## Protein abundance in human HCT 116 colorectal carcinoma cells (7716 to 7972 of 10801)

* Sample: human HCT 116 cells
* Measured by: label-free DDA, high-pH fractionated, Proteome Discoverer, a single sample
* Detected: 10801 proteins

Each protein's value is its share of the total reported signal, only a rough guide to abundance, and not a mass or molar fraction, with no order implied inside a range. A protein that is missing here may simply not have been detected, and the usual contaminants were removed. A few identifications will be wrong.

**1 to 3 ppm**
Protein Abitram (ABITRAM) [Q9NX38]; Arf-GAP with coiled-coil, ANK repeat and PH domain-containing protein 3 (ACAP3) [Q96P50]; Tartrate-resistant acid phosphatase type 5 (ACP5) [P13686]; Acyl-coenzyme A synthetase ACSM3, mitochondrial (ACSM3) [Q53FZ2]; Acylphosphatase-2 (ACYP2) [P14621]; Uncharacterized aarF domain-containing protein kinase 5 (ADCK5) [Q3MIX3]; AF4/FMR2 family member 3 (AFF3) [P51826]; N(4)-(beta-N-acetylglucosaminyl)-L-asparaginase (AGA) [P20933]; AFG2-interacting ribosome maturation factor (AIRIM) [Q9NX04]; Dolichyl pyrophosphate Man9GlcNAc2 alpha-1,3-glucosyltransferase (ALG6) [Q9Y672]; Anaphase-promoting complex subunit 11 (ANAPC11) [Q9NYG5]; AP-5 complex subunit sigma-1 (AP5S1) [Q9NUS5].
Arf-GAP with Rho-GAP domain, ANK repeat and PH domain-containing protein 2 (ARAP2) [Q8WZ64]; Rho GTPase-activating protein 23 (ARHGAP23) [Q9P227]; ADP-ribosylation factor-like protein 15 (ARL15) [Q9NXU5]; Arylsulfatase K (ARSK) [Q6UWY0]; Atlastin-1 (ATL1) [Q8WXF7]; Phospholipid-transporting ATPase IA (ATP8A1) [Q9Y2Q0]; Ataxin-1-like (ATXN1L) [P0C7T5]; N-acetyllactosaminide beta-1,3-N-acetylglucosaminyltransferase 2 (B3GNT2) [Q9NY97]; N-acetyllactosaminide beta-1,3-N-acetylglucosaminyltransferase 3 (B3GNT3) [Q9Y2A9]; Beta-1,4-galactosyltransferase 5 (B4GALT5) [O43286]; Beta-1,4-glucuronyltransferase 1 (B4GAT1) [O43505]; Beta-secretase 2 (BACE2) [Q9Y5Z0].
BBSome complex member BBS7 (BBS7) [Q8IWZ6]; Branched-chain-amino-acid aminotransferase, cytosolic (BCAT1) [P54687]; Bcl-2-like protein 2 (BCL2L2) [Q92843]; B-cell CLL/lymphoma 7 protein family member A (BCL7A) [Q4VC05]; Biogenesis of lysosome-related organelles complex 1 subunit 4 (BLOC1S4) [Q9NUP1]; BLOC-1-related complex subunit 7 (BORCS7) [Q96B45]; Butyrophilin subfamily 3 member A2 (BTN3A2) [P78410]; UPF0547 protein C16orf87 (C16orf87) [Q6PH81]; Voltage-dependent calcium channel subunit alpha-2/delta-1 (CACNA2D1) [P54289]; Coiled-coil domain-containing protein 178 (CCDC178) [Q5BJE1]; Centrosomal protein CCDC61 (CCDC61) [Q9Y6R9]; Coiled-coil domain-containing protein 9B (CCDC9B) [Q6ZUT6].
G1/S-specific cyclin-D3 (CCND3) [P30281]; Cdc42 effector protein 2 (CDC42EP2) [O14613]; Cadherin-13 (CDH13) [P55290]; Cadherin EGF LAG seven-pass G-type receptor 1 (CELSR1) [Q9NYQ6]; Centrosomal AT-AC splicing factor (CENATAC) [Q86UT8]; Centromere protein S (CENPS) [Q8N2Z9]; Centrosomal protein of 164 kDa (CEP164) [Q9UPV0]; Centrosomal protein of 295 kDa (CEP295) [Q9C0D2]; Centrosomal protein of 57 kDa (CEP57) [Q86XR8]; Centrosomal protein of 72 kDa (CEP72) [Q9P209]; Ceramide kinase (CERK) [Q8TCT0]; Ceramide synthase 4 (CERS4) [Q9HA82].
Cilia- and flagella-associated protein 410 (CFAP410) [O43822]; Carbohydrate sulfotransferase 12 (CHST12) [Q9NRB3]; Carbohydrate sulfotransferase 9 (CHST9) [Q7L1S5]; CAP-Gly domain-containing linker protein 4 (CLIP4) [Q8N3C7]; Consortin (CNST) [Q6PJW8]; Procollagen galactosyltransferase 2 (COLGALT2) [Q8IYK4]; COMM domain-containing protein 7 (COMMD7) [Q86VX2]; Coronin-2B (CORO2B) [Q9UQ03]; Cytochrome c oxidase subunit 7B, mitochondrial (COX7B) [P24311]; DCN1-like protein 4 (DCUN1D4) [Q92564]; DENN domain-containing protein 2D (DENND2D) [Q9H6A0]; DENN domain-containing protein 3 (DENND3) [A2RUS2].
DEP domain-containing protein 1A (DEPDC1) [Q5TB30]; Dixin (DIXDC1) [Q155Q3]; Dickkopf-related protein 1 (DKK1) [O94907]; Dematin (DMTN) [Q08495]; DnaJ homolog subfamily C member 14 (DNAJC14) [Q6Y2X3]; DnaJ homolog subfamily C member 30, mitochondrial (DNAJC30) [Q96LL9]; Cytoplasmic dynein 2 intermediate chain 1 (DYNC2I1) [Q8WVS4]; E3 ubiquitin-protein ligase DZIP3 (DZIP3) [Q86Y13]; Very long chain fatty acid elongase 5 (ELOVL5) [Q9NYP7]; Endonuclease V (ENDOV) [Q8N8Q3]; Ephrin type-A receptor 4 (EPHA4) [P54764]; 40-kDa huntingtin-associated protein (F8A1) [P23610].
Protein FAM193B (FAM193B) [Q96PV7]; Protein FAM89A (FAM89A) [Q96GI7]; Fanconi anemia group B protein (FANCB) [Q8NB91]; Prolyl endopeptidase FAP (FAP) [Q12884]; Protocadherin Fat 4 (FAT4) [Q6V0I7]; F-box only protein 10 (FBXO10) [Q9UK96]; F-box only protein 4 (FBXO4) [Q9UKT5]; Ferredoxin-2, mitochondrial (FDX2) [Q6P4F2]; Four and a half LIM domains protein 1 (FHL1) [Q13642]; Peptidyl-prolyl cis-trans isomerase FKBP11 (FKBP11) [Q9NYL4]; Protein FMC1 homolog (FMC1) [Q96HJ9]; Forkhead box protein M1 (FOXM1) [Q08050].
FRAS1-related extracellular matrix protein 2 (FREM2) [Q5SZK8]; Fibroblast growth factor receptor substrate 2 (FRS2) [Q8WU20]; Furin (FURIN) [P09958]; GDP-fucose protein O-fucosyltransferase 4 (FUT11) [Q495W5]; Polypeptide N-acetylgalactosaminyltransferase 18 (GALNT18) [Q6P9A2]; Polypeptide N-acetylgalactosaminyltransferase 6 (GALNT6) [Q8NCL4]; GDP-D-glucose phosphorylase 1 (GDPGP1) [Q6ZNW5]; G patch domain and ankyrin repeat-containing protein 1 (GPANK1) [O95872]; G-protein-signaling modulator 2 (GPSM2) [P81274]; GRAM domain-containing protein 2B (GRAMD2B) [Q96HH9]; Grainyhead-like protein 1 homolog (GRHL1) [Q9NZI5]; Eukaryotic peptide chain release factor GTP-binding subunit ERF3B (GSPT2) [Q8IYD1].
Glutathione S-transferase Mu 2 (GSTM2) [P28161]; Putative histone H2B type 2-C (H2BC20P) [Q6DN03]; 3-hydroxyanthranilate 3,4-dioxygenase (HAAO) [P46952]; E3 ubiquitin-protein ligase HECW2 (HECW2) [Q9P2P5]; Hephaestin (HEPH) [Q9BQS7]; Hereditary hemochromatosis protein (HFE) [Q30201]; Hypermethylated in cancer 2 protein (HIC2) [Q96JB3]; Hydroxymethylglutaryl-CoA synthase, mitochondrial (HMGCS2) [P54868]; Hepatocyte nuclear factor 4-gamma (HNF4G) [Q14541]; Homer protein homolog 2 (HOMER2) [Q9NSB8]; Hyccin 2 (HYCC2) [Q8IXS8]; Integrator complex subunit 15 (INTS15) [Q96N11].
Inversin (INVS) [Q9Y283]; Tyrosine-protein kinase JAK2 (JAK2) [O60674]; Junctional adhesion molecule C (JAM3) [Q9BX67]; 2-oxoglutarate and iron-dependent oxygenase JMJD4 (JMJD4) [Q9H9V9]; Transcription factor Jun (JUN) [P05412]; Uncharacterized protein KIAA0513 (KIAA0513) [O60268]; Protein moonraker (KIAA0753) [Q2KHM9]; Beta-klotho (KLB) [Q86Z14]; N-lysine methyltransferase KMT5A (KMT5A) [Q9NQR1]; LINE-1 retrotransposable element ORF1 protein (L1RE1) [Q9UN81]; Ragulator complex protein LAMTOR4 (LAMTOR4) [Q0VGL1]; Tyrosine-protein kinase Lck (LCK) [P06239].
Probable D-lactate dehydrogenase, mitochondrial (LDHD) [Q86WU2]; Protein lin-52 homolog (LIN52) [Q52LA3]; Phosphatidate phosphatase LPIN3 (LPIN3) [Q9BQK8]; Leucine-rich repeat and fibronectin type III domain-containing protein 1 (LRFN1) [Q9P244]; Low-density lipoprotein receptor-related protein 12 (LRP12) [Q9Y561]; Mastermind-like domain-containing protein 1 (MAMLD1) [Q13495]; MARVEL domain-containing protein 3 (MARVELD3) [Q96A59]; Membrane-bound glycerophospholipid O-acyltransferase 2 (MBOAT2) [Q6ZWT7]; Microcephalin (MCPH1) [Q8NEM0]; Histone-lysine N-methyltransferase MECOM (MECOM) [Q03112]; Myocyte-specific enhancer factor 2A (MEF2A) [Q02078]; RNA-binding protein MEX3A (MEX3A) [A1L020].
MAP kinase-interacting serine/threonine-protein kinase 2 (MKNK2) [Q9HBH9]; E3 ubiquitin-protein ligase makorin-1 (MKRN1) [Q9UHC7]; M-phase-specific PLK1-interacting protein (MPLKIP) [Q8TAP9]; Myb/SANT-like DNA-binding domain-containing protein 2 (MSANTD2) [Q6P1R3]; MSL complex subunit 3 (MSL3) [Q8N5Y2]; NADH-ubiquinone oxidoreductase chain 4 (MT-ND4) [P03905]; Myelin expression factor 2 (MYEF2) [Q9P2K5]; Myosin light chain kinase, smooth muscle (MYLK) [Q15746]; NEDD4 family-interacting protein 1 (NDFIP1) [Q9BT67]; NADH dehydrogenase [ubiquinone] flavoprotein 3, mitochondrial (NDUFV3) [P56181]; Nectin-1 (NECTIN1) [Q15223]; Neurofascin (NFASC) [O94856].
Nuclear factor interleukin-3-regulated protein (NFIL3) [Q16649]; NF-kappa-B inhibitor-interacting Ras-like protein 2 (NKIRAS2) [Q9NYR9]; NADPH oxidase organizer 1 (NOXO1) [Q8NFA2]; tRNA (cytosine(34)-C(5))-methyltransferase, mitochondrial (NSUN3) [Q9H649]; 8-oxo-dGDP phosphatase NUDT18 (NUDT18) [Q6ZVK8]; Dehydrodolichyl diphosphate synthase complex subunit NUS1 (NUS1) [Q96E22]; Protein OSCP1 (OSCP1) [Q8WVF1]; Oxidative stress-responsive serine-rich protein 1 (OSER1) [Q9NX31]; Oncostatin-M-specific receptor subunit beta (OSMR) [Q99650]; Inactive ubiquitin thioesterase OTULINL (OTULINL) [Q9NUU6]; Oxidoreductase-like domain-containing protein 1 (OXLD1) [Q5BKU9]; Presenilin-associated rhomboid-like protein, mitochondrial (PARL) [Q9H300].
E3 ubiquitin-protein ligase PDZRN3 (PDZRN3) [Q9UPQ7]; Peroxisome biogenesis factor 10 (PEX10) [O60683]; Phosphatidylinositol N-acetylglucosaminyltransferase subunit H (PIGH) [Q14442]; Phosphatidylinositol N-acetylglucosaminyltransferase subunit Q (PIGQ) [Q9BRB3]; Phospholipase B-like 1 (PLBD1) [Q6P4A8]; Pleckstrin homology domain-containing family B member 2 (PLEKHB2) [Q96CS7]; Plexin-D1 (PLXND1) [Q9Y4D7]; DNA polymerase eta (POLH) [Q9Y253]; DNA polymerase kappa (POLK) [Q9UBT6]; Serine/threonine-protein phosphatase 2A regulatory subunit B'' subunit gamma (PPP2R3C) [Q969Q6]; Serine/threonine-protein phosphatase 4 regulatory subunit 4 (PPP4R4) [Q6NUP7]; Serine/threonine-protein kinase D3 (PRKD3) [O94806].
Proteasome subunit beta type-8 (PSMB8) [P28062]; Ras-related protein Rab-6B (RAB6B) [Q9NRW1]; Ras-related protein Rab-8B (RAB8B) [Q92930]; DNA repair protein RAD51 homolog 2 (RAD51B) [O15315]; Ras-related protein Rap-2a (RAP2A) [P10114]; Ras association domain-containing protein 8 (RASSF8) [Q8NHQ8]; RB-associated KRAB zinc finger protein (RBAK) [Q9NYW8]; RNA-binding protein 20 (RBM20) [Q5T481]; Calcipressin-3 (RCAN3) [Q9UKA8]; DNA polymerase zeta catalytic subunit (REV3L) [O60673]; E3 ubiquitin-protein ligase RNF13 (RNF13) [O43567]; E3 ubiquitin-protein ligase RNF135 (RNF135) [Q8IUD6].
E3 ubiquitin-protein ligase RNF139 (RNF139) [Q8WU17]; E3 ubiquitin-protein ligase RNF4 (RNF4) [P78317]; E3 ubiquitin-protein ligase RNFT1 (RNFT1) [Q5M7Z0]; Reticulon-2 (RTN2) [O75298]; Store-operated calcium entry-associated regulatory factor (SARAF) [Q96BY9]; Protein strawberry notch homolog 2 (SBNO2) [Q9Y2G9]; Scavenger receptor class A member 3 (SCARA3) [Q6AZY7]; Sodium channel modifier 1 (SCNM1) [Q9BWG6]; Succinate dehydrogenase assembly factor 4, mitochondrial (SDHAF4) [Q5VUM1]; Vesicle-trafficking protein SEC22a (SEC22A) [Q96IW7]; Semaphorin-3B (SEMA3B) [Q13214]; Semaphorin-6B (SEMA6B) [Q9H3T3].
Plasminogen activator inhibitor 2 (SERPINB2) [P05120]; SEC14 domain and spectrin repeat-containing protein 1 (SESTD1) [Q86VW0]; Small G protein signaling modulator 3 (SGSM3) [Q96HU1]; SH3 domain-binding protein 2 (SH3BP2) [P78314]; SH3 domain and tetratricopeptide repeat-containing protein 1 (SH3TC1) [Q8TE82]; Shiftless antiviral inhibitor of ribosomal frameshifting protein (SHFL) [Q9NUL5]; Ski-like protein (SKIL) [P12757]; Solute carrier family 25 member 33 (SLC25A33) [Q9BSK2]; Proton myo-inositol cotransporter (SLC2A13) [Q96QE2]; Solute carrier family 2, facilitated glucose transporter member 3 (SLC2A3) [P11169]; Solute carrier family 2, facilitated glucose transporter member 8 (SLC2A8) [Q9NY64]; Equilibrative nucleobase transporter 1 (SLC43A3) [Q8NBI5].
Cationic amino acid transporter 2 (SLC7A2) [P52569]; SNF-related serine/threonine-protein kinase (SNRK) [Q9NRH2]; Sphingosine-1-phosphate transporter SPNS2 (SPNS2) [Q8IVW8]; Serine palmitoyltransferase 3 (SPTLC3) [Q9NUV7]; CMP-N-acetylneuraminate-beta-galactosamide-alpha-2,3-sialyltransferase 4 (ST3GAL4) [Q11206]; Serine/threonine-protein kinase 17B (STK17B) [O94768]; Serine/threonine-protein kinase 33 (STK33) [Q9BYT3]; Striatin-interacting protein 2 (STRIP2) [Q9ULQ0]; TATA box-binding protein-associated factor RNA polymerase I subunit B (TAF1B) [Q53T94]; Testis development-related protein (TDRP) [Q86YL5]; Methylcytosine dioxygenase TET2 (TET2) [Q6N021]; Transducin-like enhancer protein 1 (TLE1) [Q04724].
Transmembrane protein 104 (TMEM104) [Q8NE00]; Transmembrane protein 179B (TMEM179B) [Q7Z7N9]; DGAT1/2-independent enzyme synthesizing storage lipids (TMEM68) [Q96MH6]; Thiol S-methyltransferase TMT1A (TMT1A) [Q9H8H3]; Tumor necrosis factor alpha-induced protein 8 (TNFAIP8) [O95379]; Protein Tob2 (TOB2) [Q14106]; E3 ubiquitin-protein ligase TRIM45 (TRIM45) [Q9H8W5]; Tripartite motif-containing protein 59 (TRIM59) [Q8IWR1]; Probable tRNA (uracil-O(2)-)-methyltransferase (TRMT44) [Q8IYL2]; Zinc finger transcription factor Trps1 (TRPS1) [Q9UHF7]; TSC22 domain family protein 1 (TSC22D1) [Q15714]; Testis-specific Y-encoded-like protein 2 (TSPYL2) [Q9H2G4].
Tubby-related protein 4 (TULP4) [Q9NRJ4]; Beta-taxilin (TXLNB) [Q8N3L3]; UBX domain-containing protein 2A (UBXN2A) [P68543]; UBX domain-containing protein 2B (UBXN2B) [Q14CS0]; Ubiquinol-cytochrome c reductase complex assembly factor 4 (UQCC4) [Q4G0I0]; Ubl carboxyl-terminal hydrolase 18 (USP18) [Q9UMW8]; Vasorin (VASN) [Q6EMK4]; Vascular cell adhesion protein 1 (VCAM1) [P19320]; Neurosecretory protein VGF (VGF) [O15240]; Transcription cofactor vestigial-like protein 4 (VGLL4) [Q14135]; Vacuolar protein sorting-associated protein 37C (VPS37C) [A5D8V6]; WD repeat-containing protein 19 (WDR19) [Q8NEZ3].
WASP homolog-associated protein with actin, membranes and microtubules (WHAMM) [Q8TF30]; Protein YIF1A (YIF1A) [O95070]; Protein yippee-like 5 (YPEL5) [P62699]; Palmitoyltransferase ZDHHC18 (ZDHHC18) [Q9NUE0]; Zinc finger protein 37 homolog (ZFP37) [Q9Y6Q3]; Transcriptional repressor RHIT (ZNF205) [O95201]; Zinc finger protein 324A (ZNF324) [O75467]; Zinc finger protein 483 (ZNF483) [Q8TF39]; Zinc finger protein 496 (ZNF496) [Q96IT1]; Zinc finger protein 524 (ZNF524) [Q96C55]; Zinc finger protein 655 (ZNF655) [Q8N720]; Zinc finger protein 689 (ZNF689) [Q96CS4].
Zinc finger protein 691 (ZNF691) [Q5VV52]; Zinc finger protein 696 (ZNF696) [Q9H7X3]; Zinc finger protein 791 (ZNF791) [Q3KP31]; Zinc finger HIT domain-containing protein 1 (ZNHIT1) [O43257]; DNA annealing helicase and endonuclease ZRANB3 (ZRANB3) [Q5FWF4].